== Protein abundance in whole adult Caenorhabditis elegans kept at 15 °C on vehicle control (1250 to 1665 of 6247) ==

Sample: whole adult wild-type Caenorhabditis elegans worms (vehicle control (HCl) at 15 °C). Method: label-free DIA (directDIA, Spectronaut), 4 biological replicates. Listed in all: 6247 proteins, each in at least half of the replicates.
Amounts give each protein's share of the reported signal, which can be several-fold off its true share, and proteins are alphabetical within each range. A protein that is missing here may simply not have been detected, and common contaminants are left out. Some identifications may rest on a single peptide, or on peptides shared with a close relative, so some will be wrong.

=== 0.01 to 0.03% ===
• acdh-11 (Acyl-CoA dehydrogenase family member 11)
• acp-1 (Putative acid phosphatase 1)
• anc-1 (Nuclear anchorage protein 1)
• apy-1 (Apyrase apy-1)
• arx-2 (Actin-related protein 2)
• B0205.6 (cysteine desulfurase)
• B0334.15 (Membrane magnesium transporter)
• B0361.10
• B0395.3 (Choline\/carnitine acyltransferase domain-containing protein)
• B0495.7 (Putative endoplasmic reticulum metallopeptidase 1-A)
• C01G8.5b (Moesin\/ezrin\/radixin homolog 1)
• C03A3.2 (Transmembrane protein 104 homolog)
• C03G6.15 (CYtochrome P450 family)
• C04H5.1 (Multifunctional methyltransferase subunit TRM112-like protein)
• C07A12.7a (TOM1-like protein 2)
• C09G12.9 (Tumor susceptibility gene 101 protein)
• C09H10.3 (NADH dehydrogenase [ubiquinone] flavoprotein 1, mitochondrial)
• C18H9.6 (Uncharacterized protein C18H9.6)
• C24F3.1a (Translocating chain-associated membrane protein)
• C26B9.5 (Serine protease K12H4.7)
• C27F2.4 (Methyltransferase BUD23)
• C29E4.12 (Protein FMC1 homolog)
• C30F12.7 (Isocitrate dehydrogenase)
• C30H6.8 (Thioredoxin domain-containing protein)
• C34B2.8 (NADH dehydrogenase [ubiquinone] 1 alpha subcomplex subunit 13)
• C34E10.11 (Small ribosomal subunit protein mS26)
• C44B12.5
• C44E4.3 (Aspartate aminotransferase)
• C46C2.5 (DUF19 domain-containing protein)
• C46G7.2
• C47B2.8 (Peroxisomal biogenesis factor 11)
• C48E7.1
• C48E7.10 (Saposin B-type domain-containing protein)
• C52D10.6 (Skp1-related protein)
• C53H9.2a (CP-type G domain-containing protein)
• C54D1.4 (Aldehyde dehydrogenase domain-containing protein)
• C54G4.8 (Cytochrome c domain-containing protein)
• C55B6.2 (J domain-containing protein)
• C55F2.1b (Bifunctional purine biosynthesis protein ATIC)
• C56C10.3 (Charged multivesicular body protein 4b)
• cat-4 (GTP cyclohydrolase 1)
• ced-10 (Ras-related protein ced-10)
• cest-33 (Esterase cest-33)
• cpr-4 (Cathepsin B-like cysteine proteinase 4)
• cTel55X.1a (FAR-17a\/AIG1-like protein)
• ctsa-1.2 (Serine carboxypeptidase ctsa-1.2)
• cyk-7 (Cytokinesis defective protein 7)
• cysl-3 (Cysteine synthase 3)
• D1086.3 (DUF19 domain-containing protein)
• D2023.4 (Thialysine N-epsilon-acetyltransferase)
• D2030.8 (PC-esterase domain-containing protein 1B)
• D2092.4 (Thioredoxin domain-containing protein)
• DC2.3b (Galectin)
• ddb-1 (DNA damage-binding protein 1)
• dif-1 (Protein dif-1)
• dss-1 (Probable 26S proteasome complex subunit dss-1)
• eif-2beta (Eukaryotic translation initiation factor 2 subunit 2)
• eif-3.C (Eukaryotic translation initiation factor 3 subunit C)
• eif-3.H (Eukaryotic translation initiation factor 3 subunit H)
• erh-2 (Enhancer of rudimentary homolog 2)
• exl-1 (Chloride intracellular channel exl-1)
• F02E9.9a (Dipeptidyl peptidase 3)
• F08F8.7 (Ribulose-phosphate 3-epimerase)
• F09C8.1 (Triacylglycerol lipase)
• F17A9.4 (NADH:flavin oxidoreductase\/NADH oxidase N-terminal domain-containing protein)
• F20D1.9 (Mitochondrial glutamate carrier 1)
• F20D6.4a (Serpin domain-containing protein)
• F27C8.4a (Saposin B-type domain-containing protein)
• F28A10.6 (Probable acyl-CoA dehydrogenase)
• F29G6.3a (Protein kinase domain-containing protein)
• F32A5.5b (Aquaporin)
• F32D1.10 (DNA replication licensing factor MCM7)
• F32H2.5 (Carrier domain-containing protein)
• F33D11.11 (Major sperm protein)
• F35C8.5 (Cholesterol 25-hydroxylase-like protein)
• F35G12.2 (Isocitrate dehydrogenase)
• F37B1.1 (Glutathione S-transferase)
• F40F8.9 (U6 snRNA-associated Sm-like protein LSm1)
• F42A10.5 (Protein CDV3 homolog)
• F44G3.6 (Skp1-related protein)
• F45E12.5b (Large ribosomal subunit protein uL14)
• F45F2.9 (5'-deoxynucleotidase HDDC2)
• F47G3.4 (TIL domain-containing protein)
• F48E8.3 (FAD-dependent oxidoreductase 2 FAD binding domain-containing protein)
• F49E8.4 (Cytidine deaminase)
• F52D10.3c (14-3-3 domain-containing protein)
• F53F4.11 (Ribosomal L1 domain-containing protein)
• F54C4.1 (Large ribosomal subunit protein mL40)
• F54D5.4 (DUF19 domain-containing protein)
• F54F7.3 (DUF19 domain-containing protein)
• F55B11.2 (DUF19 domain-containing protein)
• F55C5.7a (PX domain-containing protein)
• F56A4.2 (C-type lectin domain-containing protein)
• F56A8.3a (Leucine-rich repeat domain, L domain-like)
• F56D3.1 (Apple domain-containing protein)
• F57B1.9a (G-protein coupled receptors family 1 profile domain-containing protein)
• F58B3.5c (tRNA-binding domain-containing protein)
• F58B4.5 (CHK kinase-like domain-containing protein)
• F58H7.2 (Amidase domain-containing protein)
• F59A2.1a (Nuclear Pore complex Protein)
• F59C6.5 (NADH dehydrogenase [ubiquinone] 1 beta subcomplex subunit 10)
• F59G1.3 (Vacuolar protein sorting-associated protein 35)
• fahd-1 (Oxaloacetate tautomerase fahd-1, mitochondrial)
• folt-2 (Folate-like transporter 2)
• gba-4 (Putative glucosylceramidase 4)
• gly-8 (Probable N-acetylgalactosaminyltransferase 8)
• gmps-1 (Probable GMP synthase [glutamine-hydrolyzing])
• gpdh-3 (Probable glycerol-3-phosphate dehydrogenase, mitochondrial)
• gst-4 (Glutathione S-transferase 4)
• gsy-1 (Glycogen [starch] synthase)
• H01G02.1a (Apple domain-containing protein)
• H34I24.2 (CUB domain-containing protein)
• H43I07.2 (DNA-directed RNA polymerase RpoA\/D\/Rpb3-type domain-containing protein)
• hoe-1 (Zinc phosphodiesterase ELAC protein 2 homolog)
• ifa-1 (Intermediate filament protein ifa-1)
• ife-3 (Eukaryotic translation initiation factor 4E-3)
• imp-2 (Intramembrane protease 2)
• K02D10.1 (Putative NipSnap protein K02D10.1)
• K05C4.5 (WD_REPEATS_REGION domain-containing protein)
• K07A1.8 (L-type lectin-like domain-containing protein)
• K07C11.7 (UPF0046 protein K07C11.7)
• K08E7.2 (Heat shock factor-binding protein 1)
• let-721 (Electron transfer flavoprotein-ubiquinone oxidoreductase, mitochondrial)
• M02D8.1 (Ig-like domain-containing protein)
• M106.3b (Prostaglandin reductase 2)
• M110.4d (MIF4G domain-containing protein)
• math-33 (Ubiquitin carboxyl-terminal hydrolase 7)
• mcm-4 (DNA replication licensing factor mcm-4)
• mec-7 (Tubulin beta-1 chain)
• mpk-1 (Mitogen-activated protein kinase mpk-1)
• mrpl-32 (Large ribosomal subunit protein bL32m)
• mrpl-49 (Large ribosomal subunit protein mL49)
• mrps-10 (Small ribosomal subunit protein uS10m)
• mrps-17 (Small ribosomal subunit protein uS17m)
• msp-55 (Major sperm protein 55/57)
• mspn-1 (Mitochondrial sorting homolog)
• nduo-5 (NADH-ubiquinone oxidoreductase chain 5)
• nmt-1 (Probable glycylpeptide N-tetradecanoyltransferase)
• npp-25 (Transmembrane protein 33 homolog)
• odr-8 (Ufm1-specific protease)
• osm-11 (Notch ligand osm-11)
• paic-1 (Probable multifunctional protein ADE2)
• pat-4 (Integrin-linked protein kinase homolog pat-4)
• pfd-2 (Prefoldin subunit 2)
• pfd-3 (Probable prefoldin subunit 3)
• pgam-5 (Serine/threonine-protein phosphatase Pgam5, mitochondrial)
• pgl-1 (Guanyl-specific ribonuclease pgl-1)
• pid-3 (Protein pid-3)
• pph-4.1 (Serine/threonine-protein phosphatase 4 catalytic subunit 1)
• R06C1.2 (Farnesyl pyrophosphate synthase)
• R09B5.6
• R102.4 (Uncharacterized protein R102.4)
• R10H10.3 (CUB domain-containing protein)
• R12E2.9 (Innexin)
• R13H4.2a
• rars-1 (Probable arginine--tRNA ligase, cytoplasmic)
• rmd-1 (Regulator of microtubule dynamics protein 1)
• rnp-4 (RNA-binding protein rnp-4)
• rnr-1 (Ribonucleoside-diphosphate reductase large subunit)
• rpb-5 (DNA-directed RNA polymerases I, II, and III subunit RPABC1)
• rpn-13 (Proteasomal ubiquitin receptor ADRM1 homolog)
• rsp-1 (Probable splicing factor, arginine/serine-rich 1)
• ruvb-2 (RuvB-like 2)
• sao-1 (Suppressor of aph-1)
• sbds-1 (Ribosome maturation protein SBDS)
• sds-22 (Protein phosphatase 1 regulatory subunit SDS22 homolog)
• spcs-3 (Signal peptidase complex subunit 3)
• ssp-19 (Sperm-specific class P protein 19)
• stt-3 (Dolichyl-diphosphooligosaccharide--protein glycosyltransferase subunit stt-3)
• T03F6.3 (Glucosamine-6-phosphate deaminase)
• T04A8.11 (Large ribosomal subunit protein uL16m)
• T04A8.7a (1,4-alpha-glucan branching enzyme)
• T05H10.4 (Uncharacterized protein T05H10.4)
• T08B2.9a (phenylalanine--tRNA ligase)
• T10B5.3a (Small-subunit processome Utp12 domain-containing protein)
• T11B7.4a (PDZ and LIM domain protein Zasp)
• T14G10.5c (Coatomer subunit gamma)
• T27E9.5 (Phosphatidylserine synthase)
• T28D6.6a (GTP-binding protein 128up)
• T28D9.1 (Uncharacterized protein T28D9.1)
• tiar-1 (Cytotoxic granule-associated RNA binding protein tiar-1)
• tpp-2 (Tripeptidyl-peptidase 2)
• ttr-15 (Transthyretin-like protein 15)
• ubc-12 (NEDD8-conjugating enzyme ubc-12)
• ubc-7 (Probable ubiquitin-conjugating enzyme E2 7)
• ufm-1 (Ubiquitin-fold modifier 1)
• unc-116 (Kinesin heavy chain)
• unc-43 (Calcium/calmodulin-dependent protein kinase type II)
• W03F8.4 (EKC\/KEOPS complex subunit TPRKB)
• W04C9.4
• W05F2.3 (Transmembrane protein)
• W06A7.2a
• W06A7.3c (Reticulon-like protein)
• W09B6.1a (acetyl-CoA carboxylase)
• wago-4 (Argonaute protein wago-4)
• Y110A2AL.13 (Peptidyl-prolyl cis-trans isomerase)
• Y110A7A.4 (Thymidylate synthase)
• Y17G7B.3 (Metallo-beta-lactamase domain-containing protein)
• Y23H5A.7b (cysteine--tRNA ligase)
• Y25C1A.13 (Delta(3,5)-Delta(2,4)-dienoyl-CoA isomerase, mitochondrial)
• Y25C1A.5 (Coatomer subunit beta)
• Y34D9A.1
• Y37E3.15a (Nuclear pore protein)
• Y39A1C.3 (CSD domain-containing protein)
• Y39B6A.3a (FeS cluster biogenesis domain-containing protein)
• Y41C4A.32 (WD_REPEATS_REGION domain-containing protein)
• Y42H9AR.1 (PDZ GRASP-type domain-containing protein)
• Y43F8B.1d (Prion-like-(Q\/N-rich)-domain-bearing protein)
• Y43F8B.2b (GSKIP domain-containing protein)
• Y43F8C.13 (Nucleoside hydrolase)
• Y45G12B.3 (L-2-hydroxyglutarate dehydrogenase, mitochondrial)
• Y48E1B.9a (C-type lectin domain-containing protein)
• Y50D7A.9 (Transcriptional regulatory protein)
• Y51A2D.10a (TransThyretin-Related family domain)
• Y54G2A.18 (Endoplasmic reticulum transmembrane protein)
• Y54H5A.1 (Histone-binding protein RBBP4 N-terminal domain-containing protein)
• Y54H5A.3 (RNA-binding protein 42)
• Y55F3AL.1a (Sema domain-containing protein)
• Y55F3BR.6a (SHSP domain-containing protein)
• Y57G11C.1147 (Protein BRICK1)
• Y57G11C.12 (Complex I-B14)
• Y62E10A.11 (Putative guanine nucleotide exchange factor MSS4 homolog)
• Y62E10A.5a (Methylated-DNA--protein-cysteine methyltransferase)
• Y62H9A.5 (Conserved secreted protein)
• Y71F9B.3 (Receptor expression-enhancing protein)
• Y71G12B.10 (hydroxymethylglutaryl-CoA lyase)
• Y71G12B.15a (UBC core domain-containing protein)
• Y71H2AM.6a (DNA\/pantothenate metabolism flavoprotein C-terminal domain-containing protein)
• Y73F8A.27 (2Fe-2S ferredoxin-type domain-containing protein)
• Y73F8A.6
• Y87G2A.19 (LITAF domain-containing protein)
• ZC410.10 (Large ribosomal subunit protein mL42)
• ZK1055.7 (Protein F37C4.5)
• ZK1320.13 (Purkinje cell protein 4-like protein 1)
• ZK546.2a (Leucine-rich repeat-containing protein 57)
• ZK652.11 (HMA domain-containing protein)
• ztf-7 (Zinc finger protein ztf-7)

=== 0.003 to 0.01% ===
• adsl-1 (Adenylosuccinate lyase)
• arx-4 (Probable actin-related protein 2/3 complex subunit 2)
• bag-1 (BAG family molecular chaperone regulator 1)
• bca-1 (Beta carbonic anhydrase 1)
• C01G10.9 (Methylthioribose-1-phosphate isomerase)
• C01G6.3 (Lipoprotein)
• C05D11.1 (Uncharacterized protein C05D11.1)
• C05E4.3 (Serpin domain-containing protein)
• C10C5.3 (N-acyl-aliphatic-L-amino acid amidohydrolase)
• C14A4.2 (Small ribosomal subunit protein mS29)
• C14F11.4a (AIP3 domain-containing protein)
• C17G1.3a (UDP-glucuronosyltransferase)
• C18E3.7c (Piwi domain-containing protein)
• C25B8.5a (G-protein coupled receptors family 1 profile domain-containing protein)
• C27A12.6 (RBR-type E3 ubiquitin transferase)
• C27F2.5 (Vacuolar-sorting protein SNF8)
• C28D4.3 (glutamine synthetase)
• C29G2.6 (Uncharacterized protein C29G2.6)
• C29H12.2 (Sugar phosphate transporter domain-containing protein)
• C30G12.2 (DeHydrogenases, Short chain)
• C32D5.8a (Thioredoxin domain-containing protein)
• C34C12.5 (Ras suppressor protein 1)
• C34F11.3a (AMP deaminase)
• C37C3.2 (Eukaryotic translation initiation factor 5)
• C43E11.9 (60S ribosome subunit biogenesis protein NIP7 homolog)
• C44B7.5 (Uncharacterized protein C44B7.5)
• C46G7.4c (Zasp-like motif domain-containing protein)
• C47B2.2 (Uracil phosphoribosyltransferase homolog)
• C47B2.9 (RNA-binding S4 domain-containing protein)
• cah-5 (Putative carbonic anhydrase 5)
• cht-3 (Chitinase-like protein C25A8.4)
• cni-1 (Protein cornichon homolog 1)
• csn-3 (COP9 signalosome complex subunit 3)
• cysl-1 (Cysteine synthase 1)
• D1009.1a (long-chain-fatty-acid-CoA ligase)
• D1046.1a (RRM domain-containing protein)
• daf-31 (N-alpha-acetyltransferase daf-31)
• dcs-1 (m7GpppX diphosphatase)
• ddo-3 (D-aspartate oxidase 3)
• ddx-15 (Pre-mRNA-splicing factor ATP-dependent RNA helicase ddx-15)
• dnc-2 (Probable dynactin subunit 2)
• dsc-4 (Microsomal triglyceride transfer protein homolog)
• E03G2.3
• eif-3.F (Eukaryotic translation initiation factor 3 subunit F)
• erh-1 (Enhancer of rudimentary homolog)
• F09G2.9
• F12F6.6 (Protein transport protein Sec24C)
• F15D4.3 (Reactive oxygen species modulator 1)
• F18A1.7 (Chondroitin proteoglycan 4 domain-containing protein)
• F20A1.10
• F20G4.3 (Myosin-11)
• F21D5.2a (OTU domain-containing protein)
• F25B5.7a (RRM domain-containing protein)
• F25D7.4 (Microtubule-associated protein futsch)
• F29G9.3 (AP complex subunit sigma)
• F32A5.4 (Uncharacterized protein F32A5.4)
• F33A8.6 (PPM-type phosphatase domain-containing protein)
• F36H9.3
• F38A5.13 (DnaJ homolog subfamily C member 2)
• F41G3.6 (DUF2013 domain-containing protein)
• F41G4.2b (Adenylyl cyclase-associated protein)
• F41H10.10 (HORMA domain-containing protein)
• F42C5.9 (PH domain-containing protein)
• F45H10.2 (Cytochrome b-c1 complex subunit 8)
• F46B6.12 (UPF0587 protein F46B6.12)
• F46H5.7c (AMPK1_CBM domain-containing protein)
• F53F4.16
• F55G11.8 (CUB-like domain-containing protein)
• F56A11.5a (MOSC domain-containing protein)
• F58A3.5 (Transthyretin-like family protein)
• F59A2.5 (ACT domain-containing protein)
• fld-1 (TLC domain-containing protein fld-1)
• gfm-1 (Elongation factor G, mitochondrial)
• gld-1 (Female germline-specific tumor suppressor gld-1)
• gst-6 (Probable glutathione S-transferase 6)
• gst-8 (Probable glutathione S-transferase 8)
• H06H21.8b (CHK kinase-like domain-containing protein)
• H25P06.1 (Phosphotransferase)
• har-1 (Hemiasterlin resistant protein 1)
• his-24 (Histone 24)
• hrg-7 (Aspartic protease 10)
• ify-1 (Securin-like protein)
• K01C8.1 (threonine ammonia-lyase)
• K08D8.6a (CUB-like domain-containing protein)
• K08F9.2 (Anaphase-promoting complex subunit 4-like WD40 domain-containing protein)
• K11B4.1 (Ig-like domain-containing protein)
• K11H12.1 (Putative bolA-like protein K11H12.1)
• K11H12.7 (Protein sleepless)
• kin-19 (Casein kinase I isoform alpha)
• lam-2 (Laminin-like protein lam-2)
• lbp-1 (Fatty acid-binding protein homolog 1)
• map-2 (Methionine aminopeptidase 2)
• maph-1.1 (Microtubule-associated protein homolog maph-1.1)
• mcm-5 (DNA replication licensing factor mcm-5)
• mdt-21 (Mediator of RNA polymerase II transcription subunit 21)
• mex-5 (Zinc finger protein mex-5)
• mrp-5 (Multidrug resistance-associated protein 5)
• nas-11 (Zinc metalloproteinase nas-11)
• ndus-8 (Probable NADH dehydrogenase [ubiquinone] iron-sulfur protein 8, mitochondrial)
• npp-10 (Nuclear pore complex protein Nup98-Nup96)
• oma-2 (CCCH-type zinc finger protein oma-2)
• par-6 (Partitioning defective protein 6)
• pdhk-2 (Probable [pyruvate dehydrogenase (acetyl-transferring)] kinase, mitochondrial)
• pfn-2 (Profilin-2)
• R07E5.10 (MYND-type domain-containing protein)
• R08H2.1
• R09F10.1 (Papain family cysteine protease)
• R09H10.5 (EGF-like domain-containing protein)
• R31.2c (ANK_REP_REGION domain-containing protein)
• rfc-4 (Replication factor C subunit 4)
• rhi-1 (Probable rho GDP-dissociation inhibitor)
• sel-9 (Suppressor/enhancer of lin-12 protein 9)
• snr-2 (Probable small nuclear ribonucleoprotein-associated protein B)
• spg-7 (AFG3-like protein spg-7)
• spt-4 (Transcription elongation factor SPT4)
• sur-5 (Acetoacetyl-CoA synthetase)
• T05C3.5
• T08A9.7 (Saposin B-type domain-containing protein)
• T09B4.5
• T10F2.2 (Mitochondrial ornithine transporter 1)
• T10F2.5 (Trafficking protein particle complex subunit 2-like protein)
• T12D8.2 (RRM domain-containing protein)
• T19D12.4a (VWFA domain-containing protein)
• T22B11.4a (Protein kinase domain-containing protein)
• T22D1.3 (Inosine-5'-monophosphate dehydrogenase)
• T23B12.2 (39S ribosomal protein L4, mitochondrial)
• T24H7.2 (Hypoxia up-regulated protein 1)
• T24H7.9 (GyrI-like small molecule binding domain-containing protein)
• T28A11.2 (DUF19 domain-containing protein)
• tbh-1 (Tyramine beta-hydroxylase)
• timm-17B.1 (Probable mitochondrial import inner membrane translocase subunit tim-17B.1)
• tni-4 (Troponin I 4)
• ugt-46 (Putative UDP-glucuronosyltransferase ugt-46)
• ugt-58 (Putative UDP-glucuronosyltransferase ugt-58)
• usp-14 (Ubiquitin carboxyl-terminal hydrolase 14)
• VF13D12L.1 (inositol-3-phosphate synthase)
• vha-5 (V-type proton ATPase 116 kDa subunit a 2)
• VW02B12L.3 (Calponin homology domain-containing protein)
• W02D9.5 (MSP domain-containing protein)
• W06B4.1 (Lipase_3 domain-containing protein)
• W09D10.4 (Protein phosphatase)
• wdr-4 (tRNA (guanine-N(7)-)-methyltransferase non-catalytic subunit)
• Y111B2A.19a (Major facilitator superfamily (MFS) profile domain-containing protein)
• Y17G7B.17 (Myeloid leukemia factor)
• Y17G7B.5a (DNA replication licensing factor MCM2)
• Y18D10A.16 (Cytochrome c oxidase assembly factor 5)
• Y26E6A.3 (Methyltransferase-like 26)
• Y34D9A.10 (vesicle-fusing ATPase)
• Y37D8A.2 (Putative phospholipase B-like 1)
• Y38E10A.22a (Armadillo-type protein)
• Y38F1A.1 (Exocyst complex component Sec10)
• Y41D4A.5 (Protein-tyrosine-phosphatase)
• Y42G9A.4i (Mevalonate kinase)
• Y48A6B.13a (Protein lilliputian)
• Y48A6C.3 (C2H2-type domain-containing protein)
• Y48B6A.14 (HMG box domain-containing protein)
• Y48G1A.1 (BTB domain-containing protein)
• Y49E10.20
• Y51H4A.7 (Probable urocanate hydratase)
• Y53G8AR.9 (C3H1-type domain-containing protein)
• Y54E10A.3 (Thioredoxin-like protein)
• Y71G12B.6a (NAD(P)-binding domain-containing protein)
• Y71H10A.2 (Fatty acyl-CoA reductase)
• Y71H2AM.4 (NADH dehydrogenase [ubiquinone] 1 subunit C2)
• Y73B6BL.32 (U6 snRNA-associated Sm-like protein LSm8)
• Y75B8A.31 (FAM172 family protein homolog Y75B8A.31)
• Y7A5A.1 (FAD-binding PCMH-type domain-containing protein)
• Y87G2A.9 (UBC core domain-containing protein)
• Y92H12BR.8 (Large ribosomal subunit protein uL15m)
• ZC247.1 (63 kDa sperm flagellar membrane protein)
• ZC434.7b (Cytochrome c oxidase assembly factor 6 homolog)
• ZK1098.4 (Translation initiation factor eIF2B subunit alpha)
• ZK512.2 (Probable ATP-dependent RNA helicase DDX55 homolog)
• ZK512.4 (Signal recognition particle 9 kDa protein)
• ZK593.1b (Pyruvate kinase)
• ZK742.3 (NADH:flavin oxidoreductase\/NADH oxidase N-terminal domain-containing protein)
• ZK822.2 (SXP\/RAL-2 family protein Ani s 5-like cation-binding domain-containing protein)
• ZK84.1 (Flocculation protein FLO11)
• zwl-1 (Protein zwilch homolog)